== PE 18:2_22:4 ==

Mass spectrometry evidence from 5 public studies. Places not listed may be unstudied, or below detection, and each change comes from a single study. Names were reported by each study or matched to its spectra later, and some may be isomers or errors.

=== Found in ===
• tongue (Homo sapiens): 1 study
• MCF-7 cells (Homo sapiens): 1 study
• T-47D cells (Homo sapiens): 1 study
• A549 cells (Homo sapiens): 1 study
• bone marrow-derived macrophages (Mus musculus): 1 study
• liver (Mus musculus): 1 study

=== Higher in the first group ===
• acetylated LDL preload vs untreated [bone marrow-derived macrophages from male C57BL/6J mice]: 10-fold (n=4)
• TLR3 ligand (48 h) vs untreated [bone marrow-derived macrophages from male C57BL/6J mice]: 1.7-fold (n=4)
• TLR3 ligand (48 h) vs untreated [bone marrow-derived macrophages differentiated in culture from C57BL/6J mice]: 1.5-fold (n=4)
• TLR3 ligand (48 h) vs untreated [bone marrow-derived macrophages from C57BL/6J mice]: 1.5-fold (n=4)
• interferon-gamma vs untreated, in IFNAR knockout cells [bone marrow-derived macrophages from C57BL/6J mice, IFNAR knockout]: 1.9-fold (n=4)
• acute 1% CCl4 vs olive oil control [liver of adult male mice]: 1.6-fold (n=6)
• palbociclib (200 nM, 7 days) vs DMSO [human T-47D breast cancer cells]: 1.7-fold (n=4)
• giredestrant plus palbociclib (7 days) vs DMSO [human T-47D breast cancer cells]: 1.6-fold (n=4)

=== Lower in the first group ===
• TLR4 ligand (48 h) vs no ligand, both preloaded with acetylated LDL [bone marrow-derived macrophages from male C57BL/6J mice]: 2.9-fold (n=4)